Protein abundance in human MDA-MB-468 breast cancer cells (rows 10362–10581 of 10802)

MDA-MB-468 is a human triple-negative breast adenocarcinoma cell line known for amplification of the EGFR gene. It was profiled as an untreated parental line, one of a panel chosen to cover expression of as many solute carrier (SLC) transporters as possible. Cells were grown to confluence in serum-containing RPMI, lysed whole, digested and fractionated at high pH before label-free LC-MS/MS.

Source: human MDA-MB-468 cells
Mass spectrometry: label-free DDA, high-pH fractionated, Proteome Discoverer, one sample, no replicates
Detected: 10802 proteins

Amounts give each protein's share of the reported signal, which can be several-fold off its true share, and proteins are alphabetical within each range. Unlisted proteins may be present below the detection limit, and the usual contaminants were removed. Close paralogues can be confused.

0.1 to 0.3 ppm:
ANKRD63 (Ankyrin repeat domain-containing protein 63); APCDD1 (Protein APCDD1); ASIC1 (Acid-sensing ion channel 1); BMF (Bcl-2-modifying factor); BMP4 (Bone morphogenetic protein 4); CASD1 (N-acetylneuraminate (7)9-O-acetyltransferase); DNAJC18 (DnaJ homolog subfamily C member 18); DNAJC22 (DnaJ homolog subfamily C member 22); DUSP19 (Dual specificity protein phosphatase 19); ELAPOR2 (Endosome/lysosome-associated apoptosis and autophagy regulator family member 2); EPM2A (Laforin); EXT1 (Exostosin-1); F10 (Coagulation factor X); FAM131B (Protein FAM131B); FBXL7 (F-box/LRR-repeat protein 7); GALNT13 (Polypeptide N-acetylgalactosaminyltransferase 13); GASK1B (Golgi-associated kinase 1B); GNAZ (Guanine nucleotide-binding protein G(z) subunit alpha); GPX3 (Glutathione peroxidase 3); GSTA4 (Glutathione S-transferase A4); HAS2 (Hyaluronan synthase 2); KITLG (Kit ligand); KLHL18 (Kelch-like protein 18).
KLK15 (Kallikrein-15); LDHC (L-lactate dehydrogenase C chain); LYRM1 (LYR motif-containing protein 1); MAFG (Transcription factor MafG); MBLAC1 (Metallo-beta-lactamase domain-containing protein 1); MIA (Melanoma-derived growth regulatory protein); MIIP (Migration and invasion-inhibitory protein); MLH3 (DNA mismatch repair protein Mlh3); MMP17 (Matrix metalloproteinase-17); NCKAP5 (Nck-associated protein 5); NFKBIZ (NF-kappa-B inhibitor zeta); NPNT (Nephronectin); NR2F1 (COUP transcription factor 1); PADI1 (Protein-arginine deiminase type-1); PDCD1LG2 (Programmed cell death 1 ligand 2); PLA2G4F (Cytosolic phospholipase A2 zeta); PPM1K (Protein phosphatase Mn(2+)-dependent 1K); RASL12 (Ras-like protein family member 12); RNF122 (RING finger protein 122); RNF39 (RING finger protein 39); RTN2 (Reticulon-2); SCEL (Sciellin); SCN9A (Sodium channel protein type 9 subunit alpha).
SDK2 (Protein sidekick-2); SELENOM (Selenoprotein M); SH2D5 (SH2 domain-containing protein 5); SLC16A7 (Monocarboxylate transporter 2); SLC25A42 (Mitochondrial coenzyme A transporter SLC25A42); SNPH (Syntaphilin); SOWAHA (Ankyrin repeat domain-containing protein SOWAHA); SPIN3 (Spindlin-3); TCEAL9 (Transcription elongation factor A protein-like 9); TFAP2E (Transcription factor AP-2-epsilon); THSD1 (Thrombospondin type-1 domain-containing protein 1); TMEM200A (Transmembrane protein 200A); TNFAIP8L3 (Tumor necrosis factor alpha-induced protein 8-like protein 3); TOGARAM1 (TOG array regulator of axonemal microtubules protein 1); TRIM23 (E3 ubiquitin-protein ligase TRIM23); ZDHHC23 (Palmitoyltransferase ZDHHC23); ZNF2 (Zinc finger protein 2); ZNF33B (Zinc finger protein 33B); ZNF432 (Zinc finger protein 432); ZNF585B (Zinc finger protein 585B); ZNF595 (Zinc finger protein 595); ZNF92 (Zinc finger protein 92).

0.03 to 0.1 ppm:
AADAT (Kynurenine/alpha-aminoadipate aminotransferase, mitochondrial); ACBD4 (Acyl-CoA-binding domain-containing protein 4); ACE2 (Angiotensin-converting enzyme 2); ADGRG2 (Adhesion G-protein coupled receptor G2); AIFM3 (Apoptosis-inducing factor 3); AMDHD1 (Probable imidazolonepropionase); ANAPC16 (Anaphase-promoting complex subunit 16); ANKH (Mineralization regulator ANKH); ANKRD1 (Ankyrin repeat domain-containing protein 1); ANKRD36C (Ankyrin repeat domain-containing protein 36C); ARRDC3 (Arrestin domain-containing protein 3); ASPHD2 (Aspartate beta-hydroxylase domain-containing protein 2); ATG16L2 (Protein Atg16l2); ATXN7L1 (Ataxin-7-like protein 1); BHLHA15 (Class A basic helix-loop-helix protein 15); CACNA2D2 (Voltage-dependent calcium channel subunit alpha-2/delta-2); CALB1 (Calbindin).
CALHM5 (Calcium homeostasis modulator protein 5); CBY1 (Protein chibby homolog 1); CCDC106 (Coiled-coil domain-containing protein 106); CCDC167 (Coiled-coil domain-containing protein 167); CDH13 (Cadherin-13); CFD (Complement factor D); CHL1 (Neural cell adhesion molecule L1-like protein); DCLRE1B (5' exonuclease Apollo); DENND2C (DENN domain-containing protein 2C); DLX6 (Homeobox protein DLX-6); DMBT1 (Scavenger receptor cysteine-rich domain-containing protein DMBT1); DNAJC24 (DnaJ homolog subfamily C member 24); DSG3 (Desmoglein-3); DYRK2 (Dual specificity tyrosine-phosphorylation-regulated kinase 2); EBF2 (Transcription factor COE2); ERVK-19 (Endogenous retrovirus group K member 19 Env polyprotein); ETNK2 (Ethanolamine kinase 2).
FAM78A (Protein FAM78A); FANCC (Fanconi anemia group C protein); FBXO10 (F-box only protein 10); FBXO16 (F-box only protein 16); FICD (Protein adenylyltransferase FICD); FOLR1 (Folate receptor alpha); FOXD2 (Forkhead box protein D2); FOXN2 (Forkhead box protein N2); FOXR2 (Forkhead box protein R2); FSBP (Fibrinogen silencer-binding protein); FTCD (Formimidoyltransferase-cyclodeaminase); GATA2 (Endothelial transcription factor GATA-2); GFRA1 (GDNF family receptor alpha-1); GPR37 (Prosaposin receptor GPR37); GRID1 (Glutamate receptor ionotropic, delta-1); GRIK2 (Glutamate receptor ionotropic, kainate 2); GUCY1A2 (Guanylate cyclase soluble subunit alpha-2).
HAGHL (Hydroxyacylglutathione hydrolase-like protein); HBEGF (Proheparin-binding EGF-like growth factor); HCN4 (Potassium/sodium hyperpolarization-activated cyclic nucleotide-gated channel 4); HDAC9 (Histone deacetylase 9); HERC3 (Probable E3 ubiquitin-protein ligase HERC3); HIF1A (Hypoxia-inducible factor 1-alpha); HTRA3 (Serine protease HTRA3); IHH (Indian hedgehog protein); IKZF4 (Zinc finger protein Eos); IL22RA2 (Interleukin-22 receptor subunit alpha-2); IRF8 (Interferon regulatory factor 8); ITGA2B (Integrin alpha-IIb); KCTD17 (BTB/POZ domain-containing protein KCTD17); KIAA1586 (E3 SUMO-protein ligase KIAA1586); LCK (Tyrosine-protein kinase Lck); LPAR1 (Lysophosphatidic acid receptor 1); LRRK2 (Leucine-rich repeat serine/threonine-protein kinase 2).
LYSMD4 (LysM and putative peptidoglycan-binding domain-containing protein 4); MAT1A (S-adenosylmethionine synthase isoform type-1); MDM4 (Protein Mdm4); MMP1 (Interstitial collagenase); MSANTD3 (Myb/SANT-like DNA-binding domain-containing protein 3); MTMR8 (Phosphatidylinositol-3,5-bisphosphate 3-phosphatase MTMR8); MYB (Transcriptional activator Myb); MYH13 (Myosin-13); NCF2 (Neutrophil cytosol factor 2); NHLRC1 (E3 ubiquitin-protein ligase NHLRC1); NICN1 (Nicolin-1); NOVA1 (RNA-binding protein Nova-1); OCA2 (P protein); OSGIN1 (Oxidative stress-induced growth inhibitor 1); PARPBP (PCNA-interacting partner); PDX1 (Pancreas/duodenum homeobox protein 1); PLCXD3 (PI-PLC X domain-containing protein 3).
PLD6 (Mitochondrial cardiolipin hydrolase); PLEKHG5 (Pleckstrin homology domain-containing family G member 5); PPP4R3C (Protein PPP4R3C); PRDM8 (PR domain zinc finger protein 8); PRKCB (Protein kinase C beta type); PRRT1B (Proline rich transmembrane protein 1B); PWWP3B (PWWP domain-containing DNA repair factor 3B); PYROXD2 (Pyridine nucleotide-disulfide oxidoreductase domain-containing protein 2); RADIL (Ras-associating and dilute domain-containing protein); RALYL (RNA-binding Raly-like protein); RASGRF2 (Ras-specific guanine nucleotide-releasing factor 2); RASGRP1 (RAS guanyl-releasing protein 1); RBM11 (Splicing regulator RBM11); RIMKLB (Beta-citrylglutamate synthase B); SCAND1 (SCAN domain-containing protein 1); SCARF2 (Scavenger receptor class F member 2); SCN2A (Sodium channel protein type 2 subunit alpha).
SDR42E1 (Short-chain dehydrogenase/reductase family 42E member 1); SEMA3E (Semaphorin-3E); SERPINA6 (Corticosteroid-binding globulin); SERPINI1 (Neuroserpin); SETD4 (SET domain-containing protein 4); SFMBT2 (Scm-like with four MBT domains protein 2); SLC35G2 (Solute carrier family 35 member G2); SLC39A4 (Zinc transporter ZIP4); SNRNP25 (U11/U12 small nuclear ribonucleoprotein 25 kDa protein); SNX22 (Sorting nexin-22); SPOCK2 (Testican-2); SPRING1 (SREBP regulating gene protein); SRPX (Sushi repeat-containing protein SRPX); ST6GALNAC6 (Alpha-N-acetylgalactosaminide alpha-2,6-sialyltransferase 6); ST7L (Suppressor of tumorigenicity 7 protein-like); SUGCT (Succinyl-CoA:glutarate CoA-transferase); TBCCD1 (TBCC domain-containing protein 1).
TCEAL8 (Transcription elongation factor A protein-like 8); THAP3 (THAP domain-containing protein 3); TNNC1 (Troponin C, slow skeletal and cardiac muscles); TSPAN7 (Tetraspanin-7); VEGFC (Vascular endothelial growth factor C); VGLL3 (Transcription cofactor vestigial-like protein 3); ZC4H2 (Zinc finger C4H2 domain-containing protein); ZCCHC24 (Zinc finger CCHC domain-containing protein 24); ZDHHC14 (Palmitoyltransferase ZDHHC14); ZFP41 (Zinc finger protein 41 homolog); ZNF135 (Zinc finger protein 135); ZNF141 (Zinc finger protein 141); ZNF200 (Zinc finger protein 200); ZNF23 (Zinc finger protein 23); ZNF251 (Zinc finger protein 251); ZNF283 (Zinc finger protein 283); ZNF285 (Zinc finger protein 285).
ZNF341 (Zinc finger protein 341); ZNF423 (Zinc finger protein 423); ZNF426 (Zinc finger protein 426); ZNF490 (Zinc finger protein 490); ZNF502 (Zinc finger protein 502); ZNF565 (Zinc finger protein 565); ZNF569 (Zinc finger protein 569); ZNF615 (Zinc finger protein 615); ZNF660 (Zinc finger protein 660); ZNF709 (Zinc finger protein 709); ZNF761 (Zinc finger protein 761); ZNF775 (Zinc finger protein 775); ZNF799 (Zinc finger protein 799); ZNF84 (Zinc finger protein 84); ZNRF3 (E3 ubiquitin-protein ligase ZNRF3); ZRANB1 (Ubiquitin thioesterase ZRANB1).